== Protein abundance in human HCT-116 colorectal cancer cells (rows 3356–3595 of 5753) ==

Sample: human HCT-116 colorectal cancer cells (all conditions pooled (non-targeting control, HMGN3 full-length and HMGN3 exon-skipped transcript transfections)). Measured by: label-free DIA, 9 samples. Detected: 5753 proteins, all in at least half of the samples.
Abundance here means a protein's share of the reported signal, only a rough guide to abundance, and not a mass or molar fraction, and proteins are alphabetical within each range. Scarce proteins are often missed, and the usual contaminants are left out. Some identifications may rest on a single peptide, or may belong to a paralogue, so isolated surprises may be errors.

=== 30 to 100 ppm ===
ACAA2 – 3-ketoacyl-CoA thiolase, mitochondrial [P42765]
ALDH16A1 – Aldehyde dehydrogenase family 16 member A1 [Q8IZ83]
ANKZF1 – tRNA endonuclease ANKZF1 [Q9H8Y5]
ASMTL – Probable bifunctional dTTP/UTP pyrophosphatase/methyltransferase protein [O95671]
CARMIL2 – Capping protein, Arp2/3 and myosin-I linker protein 2 [Q6F5E8]
CLASP1 – CLIP-associating protein 1 [Q7Z460]
CTSL – Procathepsin L [P07711]
EP400 – E1A-binding protein p400 [Q96L91]
ERF – ETS domain-containing transcription factor ERF [P50548]
FAM114A2 – Protein FAM114A2 [Q9NRY5]
GABPA – GA-binding protein alpha chain [Q06546]
GMNN – Geminin [O75496]
GON7 – EKC/KEOPS complex subunit GON7 [Q9BXV9]
HIP1R – Huntingtin-interacting protein 1-related protein [O75146]
HSPB8 – Heat shock protein beta-8 [Q9UJY1]
IPO11 – Importin-11 [Q9UI26]
LCMT1 – Leucine carboxyl methyltransferase 1 [Q9UIC8]
MAPK13 – Mitogen-activated protein kinase 13 [O15264]
MAPRE3 – Microtubule-associated protein RP/EB family member 3 [Q9UPY8]
MCAT – Malonyl-CoA-acyl carrier protein transacylase, mitochondrial [Q8IVS2]
MFF – Mitochondrial fission factor [Q9GZY8]
NCAPD3 – Condensin-2 complex subunit D3 [P42695]
NSMCE1 – Non-structural maintenance of chromosomes element 1 homolog [Q8WV22]
PNPO – Pyridoxine-5'-phosphate oxidase [Q9NVS9]
POLG2 – DNA polymerase subunit gamma-2 [Q9UHN1]
PPP6R1 – Serine/threonine-protein phosphatase 6 regulatory subunit 1 [Q9UPN7]
PTPN12 – Tyrosine-protein phosphatase non-receptor type 12 [Q05209]
PUM2 – Pumilio homolog 2 [Q8TB72]
RAD50 – DNA repair protein RAD50 [Q92878]
RNF126 – E3 ubiquitin-protein ligase RNF126 [Q9BV68]
RUFY1 – RUN and FYVE domain-containing protein 1 [Q96T51]
SNX4 – Sorting nexin-4 [O95219]
TBCE – Tubulin-specific chaperone E [Q15813]
TDP2 – Tyrosyl-DNA phosphodiesterase 2 [O95551]
TFIP11 – Tuftelin-interacting protein 11 [Q9UBB9]
THOC1 – THO complex subunit 1 [Q96FV9]
TRANK1 – TPR and ankyrin repeat-containing protein 1 [O15050]
UBFD1 – Ubiquitin domain-containing protein UBFD1 [O14562]
VPS37C – Vacuolar protein sorting-associated protein 37C [A5D8V6]
VPS72 – Vacuolar protein sorting-associated protein 72 homolog [Q15906]
WRAP53 – Telomerase Cajal body protein 1 [Q9BUR4]
ZNF365
ZNF609 – Zinc finger protein 609 [O15014]
ZNF787 – Zinc finger protein 787 [Q6DD87]

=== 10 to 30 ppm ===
AASDHPPT – L-aminoadipate-semialdehyde dehydrogenase-phosphopantetheinyl transferase [Q9NRN7]
ABLIM1 – Actin-binding LIM protein 1 [O14639]
ABRAXAS2 – BRISC complex subunit Abraxas 2 [Q15018]
AGO2 – Protein argonaute-2 [Q9UKV8]
AGPAT5 – 1-acyl-sn-glycerol-3-phosphate acyltransferase epsilon [Q9NUQ2]
AGTRAP – Type-1 angiotensin II receptor-associated protein [Q6RW13]
ANAPC1 – Anaphase-promoting complex subunit 1 [Q9H1A4]
ANAPC16 – Anaphase-promoting complex subunit 16 [Q96DE5]
ANKHD1 – Ankyrin repeat and KH domain-containing protein 1 [Q8IWZ3]
APOOL – MICOS complex subunit MIC27 [Q6UXV4]
ARL6IP4 – ADP-ribosylation factor-like protein 6-interacting protein 4 [Q66PJ3]
ASDURF – ASNSD1 upstream open reading frame protein [L0R819]
ASF1B – Histone chaperone ASF1B [Q9NVP2]
ATN1 – Atrophin-1 [P54259]
ATP13A1 – Endoplasmic reticulum transmembrane helix translocase [Q9HD20]
ATP6AP1 – V-type proton ATPase subunit S1 [Q15904]
ATP6V1H – V-type proton ATPase subunit H [Q9UI12]
BAP18
BAZ1A – Bromodomain adjacent to zinc finger domain protein 1A [Q9NRL2]
BCKDK – Branched-chain alpha-ketoacid dehydrogenase kinase [O14874]
BCL2L13 – Bcl-2-like protein 13 [Q9BXK5]
BCL9L – B-cell CLL/lymphoma 9-like protein [Q86UU0]
BICD2 – Protein bicaudal D homolog 2 [Q8TD16]
BIN3 – Bridging integrator 3 [Q9NQY0]
BLM – RecQ-like DNA helicase BLM [P54132]
C11orf54 – Ester hydrolase C11orf54 [Q9H0W9]
CCNA2 – Cyclin-A2 [P20248]
CCNH – Cyclin-H [P51946]
CD59 – CD59 glycoprotein [P13987]
CDC23 – Cell division cycle protein 23 homolog [Q9UJX2]
CDC26 – Anaphase-promoting complex subunit CDC26 [Q8NHZ8]
CDC27 – Cell division cycle protein 27 homolog [P30260]
CDCA3 – Cell division cycle-associated protein 3 [Q99618]
CEP131 – Centrosomal protein of 131 kDa [Q9UPN4]
CEP55 – Centrosomal protein of 55 kDa [Q53EZ4]
CERT1 – Ceramide transfer protein [Q9Y5P4]
CHD2 – Chromodomain-helicase-DNA-binding protein 2 [O14647]
CHD8 – Chromodomain-helicase-DNA-binding protein 8 [Q9HCK8]
CHEK2 – Serine/threonine-protein kinase Chk2 [O96017]
CHMP4A – Charged multivesicular body protein 4a [Q9BY43]
CIBAR1 – CBY1-interacting BAR domain-containing protein 1 [A1XBS5]
CLDN3 – Claudin-3 [O15551]
CMTR1 – Cap-specific mRNA (nucleoside-2'-O-)-methyltransferase 1 [Q8N1G2]
CNIH4 – Protein cornichon homolog 4 [Q9P003]
CPEB4 – Cytoplasmic polyadenylation element-binding protein 4 [Q17RY0]
CPSF4 – Cleavage and polyadenylation specificity factor subunit 4 [O95639]
CTDSPL2 – CTD small phosphatase-like protein 2 [Q05D32]
CTTNBP2NL – CTTNBP2 N-terminal-like protein [Q9P2B4]
CUEDC1 – CUE domain-containing protein 1 [Q9NWM3]
CUX1
CWF19L1 – CWF19-like protein 1 [Q69YN2]
CXorf38 – Uncharacterized protein CXorf38 [Q8TB03]
CYP2S1 – Cytochrome P450 2S1 [Q96SQ9]
DCP1A – mRNA-decapping enzyme 1A [Q9NPI6]
DICER1 – Endoribonuclease Dicer [Q9UPY3]
DNAJC17 – DnaJ homolog subfamily C member 17 [Q9NVM6]
DNLZ – DNL-type zinc finger protein [Q5SXM8]
DOCK1 – Dedicator of cytokinesis protein 1 [Q14185]
DUSP3 – Dual specificity protein phosphatase 3 [P51452]
ECI2 – Enoyl-CoA delta isomerase 2 [O75521]
EEA1 – Early endosome antigen 1 [Q15075]
EGLN1 – Egl nine homolog 1 [Q9GZT9]
EHBP1L1 – EH domain-binding protein 1-like protein 1 [Q8N3D4]
EHMT1 – Histone-lysine N-methyltransferase EHMT1 [Q9H9B1]
ELMO3 – Engulfment and cell motility protein 3 [Q96BJ8]
ELP4 – Elongator complex protein 4 [Q96EB1]
EMC10 – ER membrane protein complex subunit 10 [Q5UCC4]
ENOPH1 – Enolase-phosphatase E1 [Q9UHY7]
ERCC3 – General transcription and DNA repair factor IIH helicase/translocase subunit XPB [P19447]
ERI3 – ERI1 exoribonuclease 3 [O43414]
EVPL – Envoplakin [Q92817]
EXOC7 – Exocyst complex component 7 [Q9UPT5]
FAM32A – Protein FAM32A [Q9Y421]
FAM83H – Protein FAM83H [Q6ZRV2]
FAM98A – Protein FAM98A [Q8NCA5]
FERMT1 – Fermitin family homolog 1 [Q9BQL6]
FERMT2 – Fermitin family homolog 2 [Q96AC1]
FHL2 – Four and a half LIM domains protein 2 [Q14192]
FNDC3A – Fibronectin type-III domain-containing protein 3A [Q9Y2H6]
GALM – Galactose mutarotase [Q96C23]
GALNT7 – N-acetylgalactosaminyltransferase 7 [Q86SF2]
GCFC2 – Intron Large complex component GCFC2 [P16383]
GFM2 – Ribosome-releasing factor 2, mitochondrial [Q969S9]
GLYR1 – Cytokine-like nuclear factor N-PAC [Q49A26]
GOLGA7 – Golgin subfamily A member 7 [Q7Z5G4]
GRK2 – Beta-adrenergic receptor kinase 1 [P25098]
GTSE1 – G2 and S phase-expressed protein 1 [Q9NYZ3]
HAX1 – HCLS1-associated protein X-1 [O00165]
HEATR3 – HEAT repeat-containing protein 3 [Q7Z4Q2]
HS2ST1 – Heparan sulfate 2-O-sulfotransferase 1 [Q7LGA3]
HTATIP2 – Protein HTATIP2 [Q9BUP3]
INTS10 – Integrator complex subunit 10 [Q9NVR2]
IRF2BP1 – Interferon regulatory factor 2-binding protein 1 [Q8IU81]
KAT7 – Histone acetyltransferase KAT7 [O95251]
KAT8 – Histone acetyltransferase KAT8 [Q9H7Z6]
KYAT3 – Kynurenine--oxoglutarate transaminase 3 [Q6YP21]
LIMS1 – LIM and senescent cell antigen-like-containing domain protein 1 [P48059]
LMF2 – Lipase maturation factor 2 [Q9BU23]
LNPK – Endoplasmic reticulum junction formation protein lunapark [Q9C0E8]
LSM1 – U6 snRNA-associated Sm-like protein LSm1 [O15116]
LZIC – Protein LZIC [Q8WZA0]
MAP7D1 – MAP7 domain-containing protein 1 [Q3KQU3]
MCRS1 – Microspherule protein 1 [Q96EZ8]
MED22 – Mediator of RNA polymerase II transcription subunit 22 [Q15528]
MEF2D – Myocyte-specific enhancer factor 2D [Q14814]
MICOS13 – MICOS complex subunit MIC13 [Q5XKP0]
MMUT – Methylmalonyl-CoA mutase, mitochondrial [P22033]
MORC2 – ATPase MORC2 [Q9Y6X9]
MORF4L1 – Mortality factor 4-like protein 1 [Q9UBU8]
MPG – DNA-3-methyladenine glycosylase [P29372]
NAA35 – N-alpha-acetyltransferase 35, NatC auxiliary subunit [Q5VZE5]
NCAPG2 – Condensin-2 complex subunit G2 [Q86XI2]
NCOR2 – Nuclear receptor corepressor 2 [Q9Y618]
NIPSNAP1 – Protein NipSnap homolog 1 [Q9BPW8]
NOA1 – Nitric oxide-associated protein 1 [Q8NC60]
NOMO1 – BOS complex subunit NOMO1 [Q15155]
NOP10 – H/ACA ribonucleoprotein complex subunit 3 [Q9NPE3]
NOTCH2 – Neurogenic locus notch homolog protein 2 [Q04721]
NRAS – GTPase NRas [P01111]
NT5DC2 – 5'-nucleotidase domain-containing protein 2 [Q9H857]
NT5DC3 – 5'-nucleotidase domain-containing protein 3 [Q86UY8]
OS9 – Protein OS-9 [Q13438]
PCCA – Propionyl-CoA carboxylase alpha chain, mitochondrial [P05165]
PIGS – GPI-anchor transamidase component PIGS [Q96S52]
PLAUR – Urokinase plasminogen activator surface receptor [Q03405]
POGLUT3 – Protein O-glucosyltransferase 3 [Q7Z4H8]
PPP2CA – Serine/threonine-protein phosphatase 2A catalytic subunit alpha isoform [P67775]
PPWD1 – Peptidylprolyl isomerase domain and WD repeat-containing protein 1 [Q96BP3]
PRAF2 – PRA1 family protein 2 [O60831]
PRPSAP1 – Phosphoribosyl pyrophosphate synthase-associated protein 1 [Q14558]
PSMD10 – 26S proteasome non-ATPase regulatory subunit 10 [O75832]
PTER – N-acetyltaurine hydrolase [Q96BW5]
PTPN6 – Tyrosine-protein phosphatase non-receptor type 6 [P29350]
PURA – Transcriptional activator protein Pur-alpha [Q00577]
PYGO2 – Pygopus homolog 2 [Q9BRQ0]
RAB27A – Ras-related protein Rab-27A [P51159]
RAB3GAP1 – Rab3 GTPase-activating protein catalytic subunit [Q15042]
RABGGTA – Geranylgeranyl transferase type-2 subunit alpha [Q92696]
RAD51AP1 – RAD51-associated protein 1 [Q96B01]
RER1 – Protein RER1 [O15258]
RETREG3 – Reticulophagy regulator 3 [Q86VR2]
RIF1 – Telomere-associated protein RIF1 [Q5UIP0]
ROCK1 – Rho-associated protein kinase 1 [Q13464]
RPS27A – Ubiquitin-ribosomal protein eS31 fusion protein [P62979]
RPS6KA4 – Ribosomal protein S6 kinase alpha-4 [O75676]
RSBN1 – Lysine-specific demethylase 9 [Q5VWQ0]
RWDD4 – RWD domain-containing protein 4 [Q6NW29]
SBF1 – Myotubularin-related protein 5 [O95248]
SCYL1 – N-terminal kinase-like protein [Q96KG9]
SDF2 – Stromal cell-derived factor 2 [Q99470]
SETD1A – Histone-lysine N-methyltransferase SETD1A [O15047]
SFSWAP – Splicing factor, suppressor of white-apricot homolog [Q12872]
SLBP – Histone RNA hairpin-binding protein [Q14493]
SLC25A22 – Mitochondrial glutamate carrier 1 [Q9H936]
SLC35F6 – Solute carrier family 35 member F6 [Q8N357]
SLC38A10 – Solute carrier family 38 member 10 [Q9HBR0]
SMIM12 – Small integral membrane protein 12 [Q96EX1]
SMPDL3B – Acid sphingomyelinase-like phosphodiesterase 3b [Q92485]
SNF8 – Vacuolar-sorting protein SNF8 [Q96H20]
SORL1 – Sortilin-related receptor [Q92673]
SOWAHC – Ankyrin repeat domain-containing protein SOWAHC [Q53LP3]
SPC24 – Kinetochore protein Spc24 [Q8NBT2]
SPG21 – Maspardin [Q9NZD8]
SRCAP – Helicase SRCAP [Q6ZRS2]
SRFBP1 – Serum response factor-binding protein 1 [Q8NEF9]
STX4 – Syntaxin-4 [Q12846]
STX8 – Syntaxin-8 [Q9UNK0]
STXBP1 – Syntaxin-binding protein 1 [P61764]
STXBP3 – Syntaxin-binding protein 3 [O00186]
TAF6 – Transcription initiation factor TFIID subunit 6 [P49848]
TARS2 – Threonine--tRNA ligase, mitochondrial [Q9BW92]
TEX10 – Testis-expressed protein 10 [Q9NXF1]
THOC5 – THO complex subunit 5 [Q13769]
TIMM22 – Mitochondrial import inner membrane translocase subunit Tim22 [Q9Y584]
TJP2 – Tight junction protein 2 [Q9UDY2]
TMEM167A – Protein kish-A [Q8TBQ9]
TMF1 – TATA element modulatory factor [P82094]
TOM1 – Target of Myb1 membrane trafficking protein [O60784]
TP53I11 – Tumor protein p53-inducible protein 11 [O14683]
TRIB1 – Tribbles homolog 1 [Q96RU8]
TYMP – Thymidine phosphorylase [P19971]
UBA52 – Ubiquitin-ribosomal protein eL40 fusion protein [P62987]
UFSP2 – Ufm1-specific protease 2 [Q9NUQ7]
URI1 – Unconventional prefoldin RPB5 interactor 1 [O94763]
USP13 – Ubiquitin carboxyl-terminal hydrolase 13 [Q92995]
USP19 – Ubiquitin carboxyl-terminal hydrolase 19 [O94966]
USP8 – Ubiquitin carboxyl-terminal hydrolase 8 [P40818]
UTP6 – U3 small nucleolar RNA-associated protein 6 homolog [Q9NYH9]
VAV2 – Guanine nucleotide exchange factor VAV2 [P52735]
VKORC1L1 – Vitamin K epoxide reductase complex subunit 1-like protein 1 [Q8N0U8]
VPS33A – Vacuolar protein sorting-associated protein 33A [Q96AX1]
WDR6 – tRNA (34-2'-O)-methyltransferase regulator WDR6 [Q9NNW5]
YIF1A – Protein YIF1A [O95070]
YY1 – Transcriptional repressor protein YY1 [P25490]
ZMAT2 – Zinc finger matrin-type protein 2 [Q96NC0]
ZW10 – Centromere/kinetochore protein zw10 homolog [O43264]